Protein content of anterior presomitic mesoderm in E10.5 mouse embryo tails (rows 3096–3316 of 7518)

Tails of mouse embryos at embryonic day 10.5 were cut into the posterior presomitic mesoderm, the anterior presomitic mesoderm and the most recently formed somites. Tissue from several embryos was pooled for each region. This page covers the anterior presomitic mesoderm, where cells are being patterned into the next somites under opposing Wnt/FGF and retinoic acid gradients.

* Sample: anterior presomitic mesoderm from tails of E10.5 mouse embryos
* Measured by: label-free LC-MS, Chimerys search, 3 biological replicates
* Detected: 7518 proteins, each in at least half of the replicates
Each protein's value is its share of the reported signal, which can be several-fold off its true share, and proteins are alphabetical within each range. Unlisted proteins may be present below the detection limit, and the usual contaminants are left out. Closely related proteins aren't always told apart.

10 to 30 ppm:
{"gene": "Abr", "description": "Active breakpoint cluster region-related protein"}
{"gene": "Acad11", "description": "Acyl-CoA dehydrogenase family member 11"}
{"gene": "Acad8", "description": "Acyl-Coenzyme A dehydrogenase family, member 8"}
{"gene": "Agap3", "description": "Arf-GAP with GTPase, ANK repeat and PH domain-containing protein 3"}
{"gene": "Ap1s1", "description": "AP-1 complex subunit sigma-1A"}
{"gene": "Apaf1", "description": "Apoptotic protease-activating factor 1"}
{"gene": "Apmap", "description": "Adipocyte plasma membrane-associated protein"}
{"gene": "Araf", "description": "Serine/threonine-protein kinase A-Raf"}
{"gene": "Arg1", "description": "Arginase-1"}
{"gene": "Arhgap28", "description": "Rho GTPase-activating protein 28"}
{"gene": "Arpc5l", "description": "Actin-related protein 2/3 complex subunit 5-like protein"}
{"gene": "Ascc3", "description": "Activating signal cointegrator 1 complex subunit 3"}
{"gene": "Atp1a2", "description": "Sodium/potassium-transporting ATPase subunit alpha"}
{"gene": "Atp6v0a1", "description": "V-type proton ATPase subunit a"}
{"gene": "Atp7a", "description": "Copper-transporting ATPase 1"}
{"gene": "B3glct", "description": "Beta-1,3-glucosyltransferase"}
{"gene": "Baiap2l1", "description": "BAR/IMD domain-containing adapter protein 2-like 1"}
{"gene": "Blvra", "description": "Biliverdin reductase A"}
{"gene": "Brcc3", "description": "Lys-63-specific deubiquitinase BRCC36"}
{"gene": "Bri3bp", "description": "BRI3-binding protein"}
{"gene": "Bud23", "description": "Uncharacterized protein"}
{"gene": "Carhsp1", "description": "Putative uncharacterized protein"}
{"gene": "Cdc42ep4", "description": "Cdc42 effector protein 4"}
{"gene": "Cdk5rap3", "description": "Putative uncharacterized protein"}
{"gene": "Cetn2", "description": "Centrin-2"}
{"gene": "Cfap20", "description": "Cilia- and flagella-associated protein 20"}
{"gene": "Cmss1", "description": "Protein CMSS1"}
{"gene": "Commd2", "description": "COMM domain-containing protein 2"}
{"gene": "Cspg4", "description": "Chondroitin sulfate proteoglycan 4"}
{"gene": "Ctdspl2", "description": "CTD small phosphatase-like protein 2"}
{"gene": "Dab2ip", "description": "Putative uncharacterized protein"}
{"gene": "Dgcr8", "description": "Microprocessor complex subunit DGCR8"}
{"gene": "Dna2", "description": "DNA replication ATP-dependent helicase/nuclease DNA2"}
{"gene": "Dpp9", "description": "Dipeptidyl peptidase 9"}
{"gene": "Eea1", "description": "Early endosome antigen 1"}
{"gene": "Eloa", "description": "Elongin-A"}
{"gene": "Elp6", "description": "Elongator complex protein 6"}
{"gene": "Eml1", "description": "Echinoderm microtubule-associated protein-like 1"}
{"gene": "Erbin", "description": "Erbb2 interacting protein"}
{"gene": "Eri1", "description": "3'-5' exoribonuclease 1"}
{"gene": "Exoc5", "description": "Exocyst complex component 5"}
{"gene": "Fam193a", "description": "Protein FAM193A"}
{"gene": "Fam98a", "description": "Protein FAM98A"}
{"gene": "Fbxl18", "description": "F-box and leucine-rich repeat protein 18"}
{"gene": "Fbxl19", "description": "F-box/LRR-repeat protein 19"}
{"gene": "Fcsk", "description": "L-fucose kinase"}
{"gene": "Fdft1", "description": "Squalene synthase"}
{"gene": "Fga", "description": "Fibrinogen alpha chain"}
{"gene": "Fgg", "description": "Fibrinogen gamma chain"}
{"gene": "Fnbp1l", "description": "Formin-binding protein 1-like"}
{"gene": "Foxc2", "description": "Forkhead box protein C2"}
{"gene": "Gcdh", "description": "Glutaryl-CoA dehydrogenase, mitochondrial"}
{"gene": "Gcfc2", "description": "Intron Large complex component GCFC2"}
{"gene": "Gcsh", "description": "Glycine cleavage system H protein, mitochondrial"}
{"gene": "Glmn", "description": "Glomulin"}
{"gene": "Gnpat", "description": "Dihydroxyacetone phosphate acyltransferase"}
{"gene": "Gnpnat1", "description": "Glucosamine 6-phosphate N-acetyltransferase"}
{"gene": "Golga4", "description": "Golgin subfamily A member 4"}
{"gene": "Golph3", "description": "Golgi phosphoprotein 3"}
{"gene": "Gpc6", "description": "Glypican 6"}
{"gene": "Grcc10", "description": "Protein C10"}
{"gene": "Gse1", "description": "Genetic suppressor element 1"}
{"gene": "Gss", "description": "Glutathione synthetase"}
{"gene": "Gusb", "description": "Beta-glucuronidase"}
{"gene": "H13", "description": "Histocompatibility 13"}
{"gene": "Hdac3", "description": "Histone deacetylase 3"}
{"gene": "Hddc2", "description": "5'-deoxynucleotidase HDDC2"}
{"gene": "Heatr6", "description": "HEAT repeat-containing protein 6"}
{"gene": "Hemgn", "description": "Hemogen"}
{"gene": "Hgh1", "description": "Protein HGH1 homolog"}
{"gene": "Hook3", "description": "Protein Hook homolog 3"}
{"gene": "Hoxc10", "description": "Homeobox protein Hox-C10"}
{"gene": "Hspa12b", "description": "Heat shock 70 kDa protein 12B"}
{"gene": "Htt", "description": "Huntingtin"}
{"gene": "Ift22", "description": "Intraflagellar transport protein 22 homolog"}
{"gene": "Igfbp2", "description": "Insulin-like growth factor-binding protein 2"}
{"gene": "Irf2bpl", "description": "Probable E3 ubiquitin-protein ligase IRF2BPL"}
{"gene": "Itga3", "description": "Integrin alpha-3"}
{"gene": "Kank2", "description": "KN motif and ankyrin repeat domain-containing protein 2"}
{"gene": "Keap1", "description": "Kelch-like ECH-associated protein 1"}
{"gene": "Kif1b", "description": "Kinesin-like protein KIF1B"}
{"gene": "Klhdc2", "description": "Kelch domain-containing protein 2"}
{"gene": "Kmt2d", "description": "Histone-lysine N-methyltransferase"}
{"gene": "Lcmt1", "description": "Leucine carboxyl methyltransferase 1"}
{"gene": "Lrrc41", "description": "Leucine-rich repeat-containing protein 41"}
{"gene": "Map3k7", "description": "Map3k7 protein"}
{"gene": "Mcat", "description": "Malonyl-CoA-acyl carrier protein transacylase, mitochondrial"}
{"gene": "Med12", "description": "Mediator of RNA polymerase II transcription subunit 12"}
{"gene": "Mettl3", "description": "N6-adenosine-methyltransferase subunit METTL3"}
{"gene": "Mrtfb", "description": "Megakaryoblastic leukemia 2 isoform 3"}
{"gene": "Mtarc2", "description": "Mitochondrial amidoxime reducing component 2"}
{"gene": "Mtmr2", "description": "Phosphatidylinositol-3,5-bisphosphate 3-phosphatase MTMR2"}
{"gene": "Mycbp2", "description": "E3 ubiquitin-protein ligase MYCBP2"}
{"gene": "Myo18a", "description": "Unconventional myosin-XVIIIa"}
{"gene": "N4bp1", "description": "NEDD4-binding protein 1"}
{"gene": "Ndrg3", "description": "Protein NDRG3"}
{"gene": "Ndufa2", "description": "NADH dehydrogenase [ubiquinone] 1 alpha subcomplex subunit 2"}
{"gene": "Ndufaf2", "description": "NADH dehydrogenase [ubiquinone] 1 alpha subcomplex assembly factor 2"}
{"gene": "Ndufs7", "description": "NADH dehydrogenase [ubiquinone] iron-sulfur protein 7, mitochondrial"}
{"gene": "Nek1", "description": "Nek1 protein"}
{"gene": "Nnt", "description": "NAD(P) transhydrogenase, mitochondrial"}
{"gene": "Noc4l", "description": "Nucleolar complex protein 4 homolog"}
{"gene": "Nol7", "description": "U3 small nucleolar RNA-associated protein NOL7"}
{"gene": "Notch1", "description": "Neurogenic locus notch homolog protein 1"}
{"gene": "Npc2", "description": "Putative uncharacterized protein"}
{"gene": "Nrf1", "description": "Nrf1 protein"}
{"gene": "Nudt9", "description": "ADP-ribose pyrophosphatase, mitochondrial"}
{"gene": "Ostc", "description": "Oligosaccharyltransferase complex subunit OSTC"}
{"gene": "Pakap", "description": "A-kinase anchor protein 2"}
{"gene": "Palm", "description": "Putative uncharacterized protein"}
{"gene": "Pard6g", "description": "Partitioning defective 6 homolog gamma"}
{"gene": "Parn", "description": "Poly(A)-specific ribonuclease PARN"}
{"gene": "Pcf11", "description": "Pre-mRNA cleavage complex 2 protein Pcf11"}
{"gene": "Pdxp", "description": "Chronophin"}
{"gene": "Pfn2", "description": "Profilin-2"}
{"gene": "Pias4", "description": "Putative uncharacterized protein"}
{"gene": "Pigt", "description": "Putative uncharacterized protein"}
{"gene": "Pih1d1", "description": "PIH1 domain-containing protein 1"}
{"gene": "Pip4p2", "description": "Type 2 phosphatidylinositol 4,5-bisphosphate 4-phosphatase"}
{"gene": "Pklr", "description": "Pyruvate kinase"}
{"gene": "Plxna1", "description": "Plexin-A1"}
{"gene": "Pms1", "description": "Postmeiotic segregation increased 1 (S. cerevisiae)"}
{"gene": "Polr1g", "description": "DNA-directed RNA polymerase I subunit RPA34"}
{"gene": "Polr2d", "description": "DNA-directed RNA polymerase II subunit RPB4"}
{"gene": "Ppie", "description": "Peptidyl-prolyl cis-trans isomerase E"}
{"gene": "Ppp4r3b", "description": "Serine/threonine-protein phosphatase 4 regulatory subunit 3B"}
{"gene": "Ppp6r1", "description": "SAPS domain family, member 1"}
{"gene": "Praf2", "description": "PRA1 family protein 2"}
{"gene": "Prcc", "description": "Papillary renal cell carcinoma (Translocation-associated)"}
{"gene": "Prcp", "description": "Lysosomal Pro-X carboxypeptidase"}
{"gene": "Prps2", "description": "Ribose-phosphate pyrophosphokinase 2"}
{"gene": "Ptar1", "description": "Protein prenyltransferase alpha subunit repeat-containing 1"}
{"gene": "Ptgr1", "description": "Prostaglandin reductase 1"}
{"gene": "Ptpn9", "description": "Tyrosine-protein phosphatase non-receptor type 9"}
{"gene": "Rab21", "description": "MKIAA0118 protein"}
{"gene": "Rab5a", "description": "Ras-related protein Rab-5A"}
{"gene": "Rabl2", "description": "Rab-like protein 2A"}
{"gene": "Rai1", "description": "Retinoic acid induced 1"}
{"gene": "Rala", "description": "Ras-related protein Ral-A"}
{"gene": "Rb1cc1", "description": "RB1-inducible coiled-coil 1"}
{"gene": "Rbm45", "description": "RNA-binding protein 45"}
{"gene": "Rbm7", "description": "MCG9666, isoform CRA_d"}
{"gene": "Rbp4", "description": "Retinol-binding protein 4"}
{"gene": "Rcor1", "description": "REST corepressor 1"}
{"gene": "Rhot2", "description": "Mitochondrial Rho GTPase 2"}
{"gene": "Ric8a", "description": "Chaperone Ric-8A"}
{"gene": "Rida", "description": "2-iminobutanoate/2-iminopropanoate deaminase"}
{"gene": "Riox2", "description": "Ribosomal oxygenase 2"}
{"gene": "Rnaseh2c", "description": "Ribonuclease H2 subunit C"}
{"gene": "Rnaset2b", "description": "Ribonuclease T2-B"}
{"gene": "Rpf1", "description": "Ribosome production factor 1"}
{"gene": "Rprd1a", "description": "Regulation of nuclear pre-mRNA domain-containing protein 1A"}
{"gene": "Rrp15", "description": "RRP15-like protein"}
{"gene": "Sall2", "description": "Putative uncharacterized protein"}
{"gene": "Sap30bp", "description": "SAP30-binding protein"}
{"gene": "Saraf", "description": "Store-operated calcium entry-associated regulatory factor"}
{"gene": "Scd1", "description": "Acyl-CoA desaturase 1"}
{"gene": "Sco2", "description": "Protein SCO2 homolog, mitochondrial"}
{"gene": "Selenof", "description": "Selenoprotein F"}
{"gene": "Septin6", "description": "Septin-6"}
{"gene": "Serf2", "description": "Small EDRK-rich factor 2"}
{"gene": "Serpina1d", "description": "Alpha-1-antitrypsin 1-4"}
{"gene": "Sh3bp4", "description": "SH3 domain-binding protein 4"}
{"gene": "Slc25a22", "description": "Mitochondrial glutamate carrier 1"}
{"gene": "Slc4a7", "description": "Anion exchange protein"}
{"gene": "Slx9", "description": "Ribosome biogenesis protein SLX9 homolog"}
{"gene": "Smap", "description": "Small acidic protein"}
{"gene": "Smg6", "description": "Telomerase-binding protein EST1A"}
{"gene": "Smyd2", "description": "N-lysine methyltransferase SMYD2"}
{"gene": "Sort1", "description": "Sortilin"}
{"gene": "Sos1", "description": "Son of sevenless homolog 1"}
{"gene": "Spcs3", "description": "Signal peptidase complex subunit 3"}
{"gene": "Spryd4", "description": "SPRY domain-containing protein 4"}
{"gene": "Srbd1", "description": "S1 RNA-binding domain-containing protein 1"}
{"gene": "Srp19", "description": "Putative uncharacterized protein"}
{"gene": "Ssbp3", "description": "Single-stranded DNA-binding protein 3"}
{"gene": "Stk26", "description": "Serine/threonine-protein kinase 26"}
{"gene": "Stk38", "description": "Serine/threonine-protein kinase 38"}
{"gene": "Stxbp1", "description": "Syntaxin-binding protein 1"}
{"gene": "Stxbp2", "description": "Putative uncharacterized protein"}
{"gene": "Sugp1", "description": "SURP and G-patch domain-containing protein 1"}
{"gene": "Supv3l1", "description": "ATP-dependent RNA helicase SUPV3L1, mitochondrial"}
{"gene": "Taf9", "description": "Transcription initiation factor TFIID subunit 9"}
{"gene": "Taok1", "description": "non-specific serine/threonine protein kinase"}
{"gene": "Tars2", "description": "Threonine--tRNA ligase, mitochondrial"}
{"gene": "Tbcc", "description": "Tubulin-specific chaperone C"}
{"gene": "Tex30", "description": "Testis-expressed protein 30"}
{"gene": "Timm9", "description": "Mitochondrial import inner membrane translocase subunit Tim9"}
{"gene": "Tmed1", "description": "Transmembrane emp24 domain-containing protein 1"}
{"gene": "Tmem11", "description": "Transmembrane protein 11, mitochondrial"}
{"gene": "Tmtc3", "description": "MCG142017, isoform CRA_a"}
{"gene": "Trappc3", "description": "Trafficking protein particle complex subunit 3"}
{"gene": "Trip11", "description": "Thyroid hormone receptor interactor 11"}
{"gene": "Trir", "description": "Telomerase RNA component interacting RNase"}
{"gene": "Trp53bp2", "description": "Transformation-related protein 53-binding protein 2"}
{"gene": "Tsc2", "description": "Putative uncharacterized protein"}
{"gene": "Tubb4a", "description": "Tubulin beta-4A chain"}
{"gene": "Tulp3", "description": "Tubby-related protein 3"}
{"gene": "Txlng", "description": "Gamma-taxilin"}
{"gene": "Ube2h", "description": "Putative uncharacterized protein"}
{"gene": "Ube2s", "description": "MCG20927, isoform CRA_b"}
{"gene": "Ube4a", "description": "Ubiquitin conjugation factor E4 A"}
{"gene": "Ubp1", "description": "Upstream-binding protein 1"}
{"gene": "Ufd1", "description": "Ubiquitin recognition factor in ER-associated degradation protein 1"}
{"gene": "Ufl1", "description": "E3 UFM1-protein ligase 1"}
{"gene": "Ufm1", "description": "Ubiquitin-fold modifier 1"}
{"gene": "Unc119", "description": "Protein unc-119 homolog A"}
{"gene": "Usp3", "description": "Ubiquitin carboxyl-terminal hydrolase 3"}
{"gene": "Usp36", "description": "Ubiquitin carboxyl-terminal hydrolase 36"}
{"gene": "Usp8", "description": "Ubiquitin carboxyl-terminal hydrolase 8"}
{"gene": "Utp11", "description": "Probable U3 small nucleolar RNA-associated protein 11"}
{"gene": "Vat1", "description": "Putative uncharacterized protein"}
{"gene": "Vps25", "description": "Vacuolar protein-sorting-associated protein 25"}
{"gene": "Vwa2", "description": "von Willebrand factor A domain-containing protein 2"}
{"gene": "Wasf2", "description": "Actin-binding protein WASF2"}
{"gene": "Wipi2", "description": "WD repeat domain phosphoinositide-interacting protein 2"}
{"gene": "Yeats4", "description": "YEATS domain-containing protein 4"}
{"gene": "Zc2hc1a", "description": "Zinc finger C2HC domain-containing protein 1A"}
{"gene": "Zfp362", "description": "Zinc finger protein 362"}
{"gene": "Zmiz1", "description": "Zinc finger MIZ domain-containing protein 1"}
{"gene": "Zwilch", "description": "Protein zwilch homolog"}